Proteome of CYLD deubiquitinase-deficient versus wild-type mouse cells on day 3 of reprogramming (1 to 262 of 2887)

Mouse embryonic fibroblasts homozygous for the Cyld Δ9 allele, which removes exon 9 and abolishes CYLD deubiquitinase activity, were compared with wild-type fibroblasts during reprogramming with doxycycline-inducible Oct4, Sox2, Klf4 and c-Myc. Early colonies were picked by hand on day 3. CYLD normally restrains NF-κB and innate immune signalling by removing K63-linked ubiquitin chains.

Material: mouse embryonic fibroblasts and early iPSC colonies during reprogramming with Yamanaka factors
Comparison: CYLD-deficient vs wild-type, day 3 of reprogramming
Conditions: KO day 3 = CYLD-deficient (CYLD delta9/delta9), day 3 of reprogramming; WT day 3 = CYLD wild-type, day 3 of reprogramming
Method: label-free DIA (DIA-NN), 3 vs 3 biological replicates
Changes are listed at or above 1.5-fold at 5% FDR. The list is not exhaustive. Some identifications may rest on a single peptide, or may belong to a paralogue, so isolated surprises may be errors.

Of 6891 proteins compared, 1427 were higher and 1460 lower in “KO day 3” than in “WT day 3”.

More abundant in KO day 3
gene name	accession	protein	factor	q
Fbln2	P37889	Fibulin-2	47×	1e-05
Fn1	P11276	Fibronectin	32×	1e-05
Emilin1	Q99K41	EMILIN-1	22×	0.0003
Prss23	Q9D6X6	Serine protease 23	11×	0.0003
Efemp2	Q9WVJ9	EGF-containing fibulin-like extracellular matrix protein 2	10×	0.0008
Prss56	F2YMG0	Serine protease 56	9.9×	0.0005
Fbln1	Q08879	Fibulin-1	7.7×	0.0001
Krtcap2	Q5RL79	Dolichyl-diphosphooligosaccharide--protein glycosyltransferase subunit KCP2	7.6×	0.005
Parp9	Q8CAS9	Protein mono-ADP-ribosyltransferase PARP9	7×	0.01
Ltbp1	Q8CG19	Latent-transforming growth factor beta-binding protein 1	6.8×	2e-05
Nid1	P10493	Nidogen-1	6.4×	0.0002
Mxra7	Q9CZH7	Matrix-remodeling-associated protein 7	6.2×	0.0002
Irgm1	Q60766	Immunity-related GTPase family M protein 1	5.8×	0.0002
Tapbp	Q9R233	Tapasin	5.7×	0.002
Pcolce2	Q8R4W6	Procollagen C-endopeptidase enhancer 2	5.6×	0.0004
Lpl	P11152	Lipoprotein lipase	5.4×	0.0001
Hspg2	Q05793	Basement membrane-specific heparan sulfate proteoglycan core protein	5.4×	0.0008
Acta1	P68134	Actin, alpha skeletal muscle	5.3×	0.004
Grem1/Grem2	O70326	Gremlin-1	5.2×	0.0001
Loxl2	P58022	Lysyl oxidase homolog 2	5×	0.0004
Ndufs5	Q99LY9	NADH dehydrogenase [ubiquinone] iron-sulfur protein 5	4.9×	0.005
Cldnd1	Q9CQX5	Claudin domain-containing protein 1	4.9×	0.02
Des	P31001	Desmin	4.8×	0.0001
Ifitm3	Q9CQW9	Interferon-induced transmembrane protein 3	4.8×	0.0002
Bst2	Q8R2Q8	Bone marrow stromal antigen 2	4.8×	0.0002
Stoml3	Q6PE84	Stomatin-like protein 3	4.7×	0.0003
Thy1	P01831	Thy-1 membrane glycoprotein	4.5×	0.0002
Ptges	Q9JM51	Prostaglandin E synthase	4.4×	0.0002
Fbn1/Fbn2	Q61554	Fibrillin-1	4.4×	0.008
Bmp1	P98063	Bone morphogenetic protein 1	4.3×	0.0002
Thbs1	P35441	Thrombospondin-1	4.3×	0.0002
Ogdhl	E9Q7L0	oxoglutarate dehydrogenase (succinyl-transferring)	4.3×	0.0004
Pdpn	Q62011	Podoplanin	4.2×	0.0002
Agpat1	O35083	1-acyl-sn-glycerol-3-phosphate acyltransferase alpha	4.2×	0.0002
F3	P20352	Tissue factor	4.2×	0.002
Serpine1	P22777	Plasminogen activator inhibitor 1	4.2×	0.002
Stom	P54116	Stomatin	4.1×	0.0008
mt-Co3	P00416	Cytochrome c oxidase subunit 3	4.1×	0.001
Tnc	Q80YX1	Tenascin	4×	4e-05
Cd44	P15379	CD44 antigen	3.9×	0.001
Tmem175	Q9CXY1	Endosomal/lysosomal proton channel TMEM175	3.8×	0.02
Usp46	P62069	Ubiquitin carboxyl-terminal hydrolase 46	3.8×	0.0003
Rtn4r	Q99PI8	Reticulon-4 receptor	3.8×	0.0002
Ifi204	P0DOV2	Interferon-activable protein 204	3.8×	0.009
Rcn2	Q8BP92	Reticulocalbin-2	3.7×	0.002
Tmem176b	Q9R1Q6	Transmembrane protein 176B	3.7×	0.01
Igfbp7	Q61581	Insulin-like growth factor-binding protein 7	3.6×	0.001
Pard6g	Q9JK84	Partitioning defective 6 homolog gamma	3.6×	0.01
Ndufb7	Q9CR61	NADH dehydrogenase [ubiquinone] 1 beta subcomplex subunit 7	3.6×	0.0002
Ccn2	P29268	CCN family member 2	3.5×	0.002
H2-Q7/H2-Q8/H2-Q9	P14429	H-2 class I histocompatibility antigen, Q7 alpha chain	3.5×	0.0002
Ndufb8	Q9D6J5	NADH dehydrogenase [ubiquinone] 1 beta subcomplex subunit 8, mitochondrial	3.5×	0.009
Pdk2	Q9JK42	[Pyruvate dehydrogenase (acetyl-transferring)] kinase isozyme 2, mitochondrial	3.5×	0.0007
Tmem87b	Q8BKU8	Transmembrane protein 87B	3.4×	0.0005
H2-K1	P01901	H-2 class I histocompatibility antigen, K-B alpha chain	3.4×	0.002
Nemp1	Q6ZQE4	Nuclear envelope integral membrane protein 1	3.4×	0.0004
Fat3	Q8BNA6	Protocadherin Fat 3	3.4×	0.0006
Mtco1	P00397	Cytochrome c oxidase subunit 1	3.4×	0.002
Tspan7	Q62283	Tetraspanin-7	3.3×	0.005
Tgfb1	P04202	Transforming growth factor beta-1 proprotein	3.3×	0.002
Cd81	P35762	CD81 antigen	3.3×	0.0002
Lpcat3	Q91V01	Lysophospholipid acyltransferase 5	3.3×	0.05
Ifitm2/Ifitm3	Q99J93	Interferon-induced transmembrane protein 2	3.3×	7e-05
Lamp1	P11438	Lysosome-associated membrane glycoprotein 1	3.2×	0.0004
Isoc2a	P85094	Isochorismatase domain-containing protein 2A	3.2×	0.001
Clca3a1	Q9QX15	Calcium-activated chloride channel regulator 3A-1	3.2×	0.008
Nudt17	Q9CWD3	m7GpppN-mRNA hydrolase NUDT17	3.2×	0.03
Nrp1	P97333	Neuropilin-1	3.2×	0.002
Trex1	Q91XB0	Three-prime repair exonuclease 1	3.2×	0.0005
F13a1	Q8BH61	Coagulation factor XIII A chain	3.2×	0.01
Zdhhc17	Q80TN5	Palmitoyltransferase ZDHHC17	3.2×	0.0003
Aga	Q64191	N(4)-(beta-N-acetylglucosaminyl)-L-asparaginase	3.2×	0.0002
Ndufa7	Q9Z1P6	NADH dehydrogenase [ubiquinone] 1 alpha subcomplex subunit 7	3.2×	0.0001
Cd40	P27512	Tumor necrosis factor receptor superfamily member 5	3.2×	0.0002
Tinagl1	Q99JR5	Tubulointerstitial nephritis antigen-like	3.1×	0.01
Cox7c	P17665	Cytochrome c oxidase subunit 7C, mitochondrial	3.1×	0.0007
Cox6c	Q9CPQ1	Cytochrome c oxidase subunit 6C	3.1×	0.0002
Mtco2	P00405	Cytochrome c oxidase subunit 2	3.1×	0.0003
Cox7b	P56393	Cytochrome c oxidase subunit 7B, mitochondrial	3.1×	0.002
Acot2	Q9QYR9	Acyl-coenzyme A thioesterase 2, mitochondrial	3.1×	0.006
Pitx2	P97474	Pituitary homeobox 2	3×	0.004

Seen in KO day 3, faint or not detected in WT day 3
gene name	protein id	protein name	replicates detected
Rgn	Q64374	Regucalcin	3/3
Slc9a6	A1L3P4	Sodium/hydrogen exchanger 6	3/3
Ifit1	Q64282	Antiviral innate immune response effector IFIT1	3/3
Plek	Q9JHK5	Pleckstrin	3/3
Alg8	Q6P8H8	Dolichyl pyrophosphate Glc1Man9GlcNAc2 alpha-1,3-glucosyltransferase	3/3
Cystm1	Q8K353	Cysteine-rich and transmembrane domain-containing protein 1	3/3
Cd47	Q61735	Leukocyte surface antigen CD47	3/3
Dnlz	Q9D113	DNL-type zinc finger protein	3/3
Ccl2	P10148	C-C motif chemokine 2	3/3
Scn1b	P97952	Sodium channel regulatory subunit beta-1	3/3
Tap1	P21958	Antigen peptide transporter 1	3/3
Lhfpl6	Q8BM86	LHFPL tetraspan subfamily member 6 protein	3/3
Ero1b	Q8R2E9	ERO1-like protein beta	3/3
Pcdh7	A0A0A6YY83	Protocadherin 7	3/3
Sgce	O70258	Epsilon-sarcoglycan	3/3
Ecscr	Q3TZW0	Endothelial cell-specific chemotaxis regulator	3/3
H2-Q10/H2-Q7/H2-Q8/…	P01898	H-2 class I histocompatibility antigen, Q10 alpha chain	3/3
Tmem192	Q9CXT7	Transmembrane protein 192	3/3
Tmem260	Q8BMD6	Protein O-mannosyl-transferase TMEM260	3/3
Ano8	Q6PB70	Anoctamin-8	3/3
Tmem129	Q8K304	E3 ubiquitin-protein ligase TM129	3/3
Edem1	Q925U4	ER degradation-enhancing alpha-mannosidase-like protein 1	3/3
Fbln5	Q9WVH9	Fibulin-5	3/3
Mpzl1	Q3TEW6	Myelin protein zero-like protein 1	3/3
Cd1d1	P11609	Antigen-presenting glycoprotein CD1d1	3/3
Ccdc80	Q8R2G6	Coiled-coil domain-containing protein 80	3/3
Rnf150	Q5DTZ6	RING finger protein 150	3/3
Mfsd9	Q8C0T7	Major facilitator superfamily domain-containing protein 9	3/3
Gas6	Q61592	Growth arrest-specific protein 6	3/3
Sulf1	Q8K007	Extracellular sulfatase Sulf-1	3/3
Tmem176a	Q9DCS1	Transmembrane protein 176A	3/3
F2rl1	P55086	Proteinase-activated receptor 2	3/3
Sdc4	O35988	Syndecan-4	3/3
Bcl11b	Q99PV8	B-cell lymphoma/leukemia 11B	3/3
Galns	Q571E4	N-acetylgalactosamine-6-sulfatase	3/3

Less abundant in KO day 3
gene name	protein id	protein	factor	q
Lgals7	O54974	Galectin-7	11×	0.0005
Atox1	O08997	Copper transport protein ATOX1	9.9×	0.001
Amotl2	Q8K371	Angiomotin-like protein 2	9.4×	0.003
Naprt	Q8CC86	Nicotinate phosphoribosyltransferase	7.5×	0.005
Lad1	P57016	Ladinin-1	7.4×	0.0005
Krt19	P19001	Keratin, type I cytoskeletal 19	6.9×	2e-05
Tsr2	Q8C8T8	Pre-rRNA-processing protein TSR2 homolog	5.7×	0.001
2200002D01Rik	Q9D809	RIKEN cDNA 2200002D01 gene	5.6×	4e-05
Ube2t	Q9CQ37	Ubiquitin-conjugating enzyme E2 T	5.4×	0.0003
Ska3	Q8C263	SKA complex subunit 3	5.3×	0.004
Cdh1	P09803	Cadherin-1	5.2×	4e-05
Eif1a	Q60872	Eukaryotic translation initiation factor 1A	4.8×	0.05
Gen1	Q8BMI4	Flap endonuclease GEN homolog 1	4.7×	0.001
Q8K039	Q8K039	Uncharacterized protein KIAA1143 homolog	4.7×	0.0009
Dpysl5	Q9EQF6	Dihydropyrimidinase-related protein 5	4.6×	4e-05
Rnaseh2a	Q9CWY8	Ribonuclease H2 subunit A	4.5×	0.0002
Adh7	Q64437	All-trans-retinol dehydrogenase [NAD(+)] ADH7	4.5×	0.0001
Mettl5	Q8K1A0	rRNA N(6)-adenosine-methyltransferase METTL5	4.5×	0.001
S100a6	P14069	Protein S100-A6	4.2×	0.003
Rpia	P47968	Ribose-5-phosphate isomerase	4.2×	0.0008
Magea13	Q99PA7	MAGE family member A13	4.1×	0.0004
Ube2v2	Q9D2M8	Ubiquitin-conjugating enzyme E2 variant 2	4×	0.0007
Isyna1	Q9JHU9	Inositol-3-phosphate synthase 1	4×	5e-05
Mb21d2	Q8C525	Nucleotidyltransferase MB21D2	4×	0.007
Phpt1	Q9DAK9	14 kDa phosphohistidine phosphatase	3.9×	0.0002
Sms	P97355	Spermine synthase	3.9×	0.0004
Ptgr2	Q8VDQ1	Prostaglandin reductase 2	3.9×	0.001
Czib	Q8BHG2	CXXC motif containing zinc binding protein	3.9×	0.0002
Ccdc136	Q3TVA9	Coiled-coil domain-containing protein 136	3.9×	0.02
Elp5	Q99L85	Elongator complex protein 5	3.9×	0.0004
Ppp1r11	Q8K1L5	E3 ubiquitin-protein ligase PPP1R11	3.8×	0.0002
Mt2	P02798	Metallothionein-2	3.8×	0.002
Nanp	Q9CPT3	N-acylneuraminate-9-phosphatase	3.8×	0.0007
Uchl1	Q9R0P9	Ubiquitin carboxyl-terminal hydrolase isozyme L1	3.8×	0.001
Adap1	E9PY16	ArfGAP with dual PH domains 1	3.7×	0.001
Pycard	Q9EPB4	Apoptosis-associated speck-like protein containing a CARD	3.7×	0.0005
Tppp3	Q9CRB6	Tubulin polymerization-promoting protein family member 3	3.7×	0.0002
Pgm2l1	Q8CAA7	Glucose 1,6-bisphosphate synthase	3.7×	0.001
Psmf1	Q8BHL8	Proteasome inhibitor PI31 subunit	3.6×	0.0001
Btf3	Q64152	Transcription factor BTF3	3.6×	0.0002
Vps54	Q5SPW0	Vacuolar protein sorting-associated protein 54	3.6×	0.002
Txnrd3	Q99MD6	Thioredoxin reductase 3	3.6×	0.0001
Sirt1	Q923E4	NAD-dependent protein deacetylase sirtuin-1	3.6×	0.001
Chek1	O35280	Serine/threonine-protein kinase Chk1	3.5×	0.005
Tbc1d22b	Q80VE5	TBC1 domain family, member 22B	3.5×	0.005
Ugt2b1	Q8R084	UDP-glucuronosyltransferase	3.5×	0.001
Pmm2	Q9Z2M7	Phosphomannomutase 2	3.5×	0.0003
Shtn1	Q8K2Q9	Shootin-1	3.5×	0.0005
Fabp3	P11404	Fatty acid-binding protein, heart	3.5×	0.002
Glrx	Q9QUH0	Glutaredoxin-1	3.5×	0.0004
Gstcd	Q5RL51	Glutathione S-transferase C-terminal domain-containing protein	3.5×	0.001
Armt1	A6H630	Damage-control phosphatase ARMT1	3.5×	0.0002
Ada	P03958	Adenosine deaminase	3.5×	0.0005
Spag7	Q7TNE3	Sperm-associated antigen 7	3.5×	0.0002
Hmgb2/Hmgb1	P30681	High mobility group protein B2	3.5×	0.005
Ube2q2	Q8K2Z8	Ubiquitin-conjugating enzyme E2 Q2	3.4×	0.0004
Gtf3a	Q8VHT7	Transcription factor IIIA	3.4×	0.02
Cpped1	Q8BFS6	Serine/threonine-protein phosphatase CPPED1	3.4×	0.001
Asrgl1	Q8C0M9	Isoaspartyl peptidase/L-asparaginase	3.4×	0.0004
Fbxw17	Q8CFE8	F-box and WD-40 domain protein 17	3.4×	0.001
Idi1	P58044	Isopentenyl-diphosphate Delta-isomerase 1	3.4×	0.0001
Wwp2	Q9DBH0	NEDD4-like E3 ubiquitin-protein ligase WWP2	3.4×	0.003
Dynlrb1	P62627	Dynein light chain roadblock-type 1	3.4×	0.001
Ctu2	Q3U308	Cytoplasmic tRNA 2-thiolation protein 2	3.3×	0.0002
Lypla2	Q9WTL7	Acyl-protein thioesterase 2	3.3×	0.02
Ap4m1	Q9JKC7	AP-4 complex subunit mu-1	3.3×	0.0009
Ark2n	Q8BH50	Protein ARK2N	3.3×	0.0003
Ssh3	Q8K330	Protein phosphatase Slingshot homolog 3	3.3×	0.002
Psph	Q99LS3	Phosphoserine phosphatase	3.3×	0.0002
Mri1	Q9CQT1	Methylthioribose-1-phosphate isomerase	3.3×	0.0001
Anxa8	O35640	Annexin A8	3.3×	0.0006
Cdc42ep1	Q91W92	Cdc42 effector protein 1	3.3×	0.03
Thop1	Q8C1A5	Thimet oligopeptidase	3.3×	0.0002
Atxn3	Q9CVD2	Ataxin-3	3.3×	0.0003
2700097O09Rik	Q6PGK3	RIKEN cDNA 2700097O09 gene	3.2×	0.0009
Hikeshi	Q9DD02	Protein Hikeshi	3.2×	0.004
Aldh3a1	P47739	Aldehyde dehydrogenase, dimeric NADP-preferring	3.2×	0.002
Fabp5	Q05816	Fatty acid-binding protein 5	3.2×	0.0003
Myg1	Q9JK81	MYG1 exonuclease	3.2×	0.0002
Yrdc	Q3U5F4	Threonylcarbamoyl-AMP synthase	3.2×	0.0008
Eml3	Q8VC03	Echinoderm microtubule-associated protein-like 3	3.2×	0.002
Hprt1	P00493	Hypoxanthine-guanine phosphoribosyltransferase	3.1×	8e-05

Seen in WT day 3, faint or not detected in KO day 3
gene	accession	protein name	replicates detected
Fbxw10	Q5SUS0	F-box/WD repeat-containing protein 10	3/3
Krt18/Krt19	P05784	Keratin, type I cytoskeletal 18	3/3
Tmem221	Q8K071	Transmembrane protein 221	3/3
Rad1	Q9QWZ1	Cell cycle checkpoint protein RAD1	3/3
Misp	Q9D279	Mitotic interactor and substrate of PLK1	3/3
Fam83g	Q5SWY7	Protein FAM83G	3/3
Ggact	Q923B0	Gamma-glutamylaminecyclotransferase	3/3
Nlrp10	Q8CCN1	NACHT, LRR and PYD domains-containing protein 10	3/3
Mettl2	Q8BMK1	tRNA N(3)-cytidine methyltransferase METTL2	3/3
Fnbp1l	Q8K012	Formin-binding protein 1-like	3/3
Il1rn	P25085	Interleukin-1 receptor antagonist protein	3/3
Btnl6	A2CG22	Butyrophilin-like 6	3/3
Wipf2	Q6PEV3	WAS/WASL-interacting protein family member 2	3/3
Msantd2	Q6NZR2	Myb/SANT-like DNA-binding domain-containing protein 2	3/3
Eps8l2	Q99K30	Epidermal growth factor receptor kinase substrate 8-like protein 2	3/3
Cyb5r4	Q3TDX8	Cytochrome b5 reductase 4	3/3
Cyld	Q80TQ2	Ubiquitin carboxyl-terminal hydrolase CYLD	3/3
Irf6	P97431	Interferon regulatory factor 6	3/3
Abi3	Q8BYZ1	ABI gene family member 3	3/3
Fry	E9Q8I9	Protein furry homolog	3/3
Rwdd4	Q9CPR1	RWD domain-containing protein 4	3/3
Orc6	Q9WUJ8	Origin recognition complex subunit 6	3/3
Ift25	Q9D6H2	Intraflagellar transport protein 25 homolog	3/3
Ercc8	Q8CFD5	DNA excision repair protein ERCC-8	3/3
Arhgef28	P97433	Rho guanine nucleotide exchange factor 28	3/3
Tfdp1	Q08639	Transcription factor Dp-1	3/3
Wdr62	Q3U3T8	WD repeat-containing protein 62	3/3
Lysmd1	Q9D0E3	LysM and putative peptidoglycan-binding domain-containing protein 1	3/3
Gpatch11	Q3UFS4	G patch domain-containing protein 11	3/3
Vat1l	Q80TB8	Synaptic vesicle membrane protein VAT-1 homolog-like	3/3
Irs2	P81122	Insulin receptor substrate 2	3/3
Anxa10	Q9QZ10	Annexin A10	3/3
Mtmr12	Q80TA6	Myotubularin-related protein 12	3/3
Zfyve19	Q9DAZ9	Abscission/NoCut checkpoint regulator	3/3
Lats1	Q8BYR2	Serine/threonine-protein kinase LATS1	3/3
Unk	Q8BL48	RING finger protein unkempt homolog	3/3
Ddx19b	Q8BZY3	RNA helicase	3/3
Sh3rf1	Q69ZI1	E3 ubiquitin-protein ligase SH3RF1	3/3
Ptpn3	A2ALK8	Tyrosine-protein phosphatase non-receptor type 3	3/3
Gpcpd1	Q8C0L9	Glycerophosphocholine phosphodiesterase GPCPD1	3/3
Ap4e1	Q80V94	AP-4 complex subunit epsilon-1	3/3
Tepsin	Q3U3N6	AP-4 complex accessory subunit Tepsin	3/3
Ube2e2	Q91W82	Ubiquitin-conjugating enzyme E2 E2	3/3
Mt1	P02802	Metallothionein-1	3/3
Tp53rkb	Q99PW4	EKC/KEOPS complex subunit Tp53rkb	3/3
Zcchc2	Q69ZB8	Zinc finger CCHC domain-containing protein 2	3/3
Atrip	Q8BMG1	ATR-interacting protein	3/3
Kyat1	Q8BTY1	Kynurenine--oxoglutarate transaminase 1	3/3
Sass6	Q80UK7	Spindle assembly abnormal protein 6 homolog	3/3
Ak6	Q8VCP8	Adenylate kinase isoenzyme 6	3/3
Castor1	Q9CWQ8	Cytosolic arginine sensor for mTORC1 subunit 1	3/3
Scnm1	Q8K136	Sodium channel modifier 1	3/3
Rspry1	Q8BVR6	RING finger and SPRY domain-containing protein 1	3/3
Tkfc	Q8VC30	Triokinase/FMN cyclase	3/3
Pstk	Q8BP74	L-seryl-tRNA(Sec) kinase	3/3
Rad9a	Q9Z0F6	Cell cycle checkpoint control protein RAD9A	3/3
Znf568	E9PYI1	Zinc finger protein 568	3/3
Dync2i2	Q5U4F6	Cytoplasmic dynein 2 intermediate chain 2	3/3
Tyw5	A2RSX7	tRNA wybutosine-synthesizing protein 5	3/3
Ccdc34	Q3UI66	Coiled-coil domain-containing protein 34	3/3
Flcn	Q8QZS3	Folliculin	3/3
Foxo3	Q9WVH4	Forkhead box protein O3	3/3
Aim2	Q91VJ1	Interferon-inducible protein AIM2	3/3
Yaf2	Q99LW6	YY1-associated factor 2	3/3

Extracellular matrix proteins (fibulin-2, fibronectin, EMILIN-1, fibulin-1, nidogen-1, perlecan) are higher in the mutant colonies, while epithelial proteins such as galectin-7, keratin 19, ladinin-1 and E-cadherin are lower, fitting a delayed mesenchymal-to-epithelial transition. Interferon-inducible proteins (IFIT1, TAP1, tapasin, BST2, IFITM3, PARP9) are also higher, in line with CYLD's role in dampening innate immune signalling. Much of this difference is already present in the mutant fibroblasts before reprogramming, and colonies were hand-picked, so residual fibroblasts may contribute.